**RPL10 Large ribosomal subunit protein uL16, Saccharomyces cerevisiae**

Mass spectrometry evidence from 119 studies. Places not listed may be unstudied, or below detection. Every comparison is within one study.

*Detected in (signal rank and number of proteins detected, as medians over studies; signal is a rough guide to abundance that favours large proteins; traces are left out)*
* cultured cells [no. 72 of 2700 (98 studies, middle half 48 to 120)]
* meiotic cells [no. 91 of 2600 (1 study)]
* colonies [no. 220 of 2500 (1 study)]
* yeast bread (Triticum aestivum with Saccharomyces cerevisiae) [no. 260 of 1400 (1 study)]

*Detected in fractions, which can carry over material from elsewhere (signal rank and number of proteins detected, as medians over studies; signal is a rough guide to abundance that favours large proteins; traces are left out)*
* cultured cells, carbonate-washed membranes [no. 7 of 2900 (1 study)]
* cultured cells, crude membranes [no. 29 of 3500 (1 study)]
* cultured cells, ribosomes [no. 26 of 1900 (1 study)]
* cultured cells, polysome fraction F4 [no. 22 of 810 (1 study)]
* cultured cells, insoluble fraction [no. 47 of 3000 (2 studies, 44 to 50)]
* cultured cells, monosome fraction F1 [no. 29 of 1000 (1 study)]
* cultured cells, ER membranes, Rtn1 immunoisolation [no. 45 of 2300 (1 study)]
* cultured cells, heavy polysome fraction F5 [no. 26 of 680 (1 study)]
* cultured cells, pellet fraction (high molecular weight complexes) [no. 29 of 830 (1 study)]
* cultured cells, polysome fraction F2 (disomes) [no. 33 of 920 (1 study)]
* cultured cells, soluble fraction [no. 54 of 2200 (4 studies, 15 to 84)]
* cultured cells, polysome fraction F3 [no. 33 of 840 (1 study)]
* cultured cells, size-exclusion fraction 6 (high molecular weight) [no. 29 of 580 (1 study)]
* cultured cells, nucleus [no. 70 of 3400 (2 studies, 55 to 86)]
* cultured cells, ER membranes, Elo3 immunoisolation [no. 56 of 2100 (1 study)]
* cultured cells, chromatin [no. 81 of 4300 (2 studies, 31 to 130)]
* cultured cells, 78,000 g pellet [no. 67 of 2800 (1 study)]
* cultured cells, size-exclusion fraction 5 (high molecular weight) [no. 32 of 610 (1 study)]
* cultured cells, 24,000 g pellet [no. 79 of 3400 (1 study)]
* cultured cells, 12,000 g pellet [no. 91 of 3600 (1 study)]
* cultured cells, 1,000 g pellet [no. 120 of 3900 (1 study)]
* cultured cells, cytosol [no. 100 of 2600 (1 study)]
* cultured cells, 6,000 g pellet [no. 130 of 4000 (1 study)]
* cultured cells, 3,000 g pellet [no. 150 of 3900 (1 study)]
* cultured cells, mitochondria [no. 170 of 2900 (4 studies, 90 to 250)]
* cultured cells, vacuolar membrane [no. 310 of 2600 (1 study)]
* cultured cells, vacuoles [no. 330 of 2000 (2 studies, 190 to 460)]

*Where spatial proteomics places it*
* ribosome [yeast cells]

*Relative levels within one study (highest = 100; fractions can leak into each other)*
* fractions of cultured cells: carbonate-washed membranes 100, crude membranes 62, whole 26, ER membranes, Rtn1 immunoisolation 13
* fractions of cultured cells: 100 kDa filter retentate 100, 50 kDa filter retentate 1, 30 kDa filter retentate 1
* fractions of cultured cells: 78,000 g pellet 100, 24,000 g pellet 37, cytosol 29, 1,000 g pellet 19, down to 6,000 g pellet 13

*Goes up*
* sucrose gradient fractions of formaldehyde-crosslinked cytoplasmic extracts from Saccharomyces cerevisiae BY4741 cells | 0.45 mM H2O2 (15 min) vs untreated, monosome fraction | 5.6x (n=4)
* sucrose gradient fractions of formaldehyde-crosslinked cytoplasmic extracts from Saccharomyces cerevisiae BY4741 cells | 10 mM 3-AT (15 min) vs untreated, monosome fraction | 7.7x (n=4)
* Saccharomyces cerevisiae cells | 2 h recovery vs YPE growth, wild type | 1.7x (n=3)

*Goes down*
* wild-type Saccharomyces cerevisiae cells grown in SCD medium | tunicamycin (4 h) vs untreated | 1.8x (n=4)
* wild-type Saccharomyces cerevisiae cells grown in SCD medium | tunicamycin (4 h) vs untreated, in rpn4 deletion cells | 1.6x (n=4)
* soluble fraction of Saccharomyces cerevisiae cultures | 37 °C for 30 min then recovery at 25 °C vs 25 °C | 1.5x (n=3)
* soluble fraction of Saccharomyces cerevisiae cultures | 42 °C for 30 min then recovery at 25 °C vs 25 °C | 2x (n=3)
* Saccharomyces cerevisiae chemostat cultures at dilution rate 0.2 per hour | nitrogen limitation (C/N 30) vs carbon limitation | 1.4x (n=2)
* Saccharomyces cerevisiae chemostat cultures at dilution rate 0.2 per hour | nitrogen limitation (C/N 50) vs carbon limitation | 1.6x (n=2)
* whole-cell homogenate of Saccharomyces cerevisiae (strain SSY122) cells grown in SCD medium | 8 mM DTT (2 h) vs untreated | 2x (n=3)
* whole-cell homogenate of Saccharomyces cerevisiae (strain SSY122) cells grown in SCD medium | 2 ug/ml tunicamycin (3 h) vs untreated | 1.6x (n=3)
* Saccharomyces cerevisiae cells | ethanol vs glucose as carbon source, wild type | 1.7x (n=4)

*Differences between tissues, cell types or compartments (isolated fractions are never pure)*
* high-speed sedimentation fractions of cross-linked lysate of Saccharomyces cerevisiae cells expressing Myc-tagged Tpk3 | pellet vs supernatant fraction, unstressed | 2.1x lower (n=3)
* Saccharomyces cerevisiae cells expressing Elo3 bait grown in SCD complete medium | Elo3-isolated ER membranes vs whole cell lysate | 1.4x higher (n=3)
* Saccharomyces cerevisiae cells expressing Rtn1 bait grown in SCD complete medium | Rtn1-isolated ER membranes vs whole cell lysate | 1.7x higher (n=3)

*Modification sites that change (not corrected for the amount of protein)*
* S104 phosphorylation (P41805): Saccharomyces cerevisiae wild-type cells grown in synthetic dextrose complete medium | nitrogen starvation vs exponential growth, wild type | 1.6x lower (n=6)
* S205 phosphorylation (P41805): Saccharomyces cerevisiae BY4741 cells | starvation vs exponential growth | quantified only in Exponential (n=2)